**fliY, Periplasmic cystine-binding protein, Pseudomonas putida**

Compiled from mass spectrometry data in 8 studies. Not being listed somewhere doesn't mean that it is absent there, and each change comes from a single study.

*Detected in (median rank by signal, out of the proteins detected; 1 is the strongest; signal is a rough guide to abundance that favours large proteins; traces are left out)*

* cultured cells; rank 450 of 2100 (8 studies, middle half 230 to 600)

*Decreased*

* engineered Pseudomonas putida KT2440 strain grown in M9 minimal medium | p-coumarate added to D-alanine and L-malate vs D-alanine and L-malate alone | 2.3× (n=3)
* Pseudomonas putida KT2440 strain HGL0638 cultured in M9 glucose medium | isoprenol vs no isoprenol | 1.7× (n=3)
* Pseudomonas putida KT2440 cells | 0.5 uM PQQ vs DMSO, start-phase culture | 1.6× (n=4)
* Pseudomonas putida KT2440 cells | 50 uM PQQ vs DMSO, start-phase culture | 2× (n=4)

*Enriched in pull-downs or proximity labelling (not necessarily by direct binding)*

* Pseudomonas putida KT2440 cells labeled in situ and enriched on streptavidin | PQQ6 probe vs native PQQ | 2.1× (n=4)
* Pseudomonas putida KT2440 cells labeled in situ and enriched on streptavidin | PQQ2 probe vs native PQQ | 2.9× (n=4)
* Pseudomonas putida KT2440 cells labeled in situ and enriched on streptavidin | PQQ4 probe vs native PQQ | 2.1× (n=4)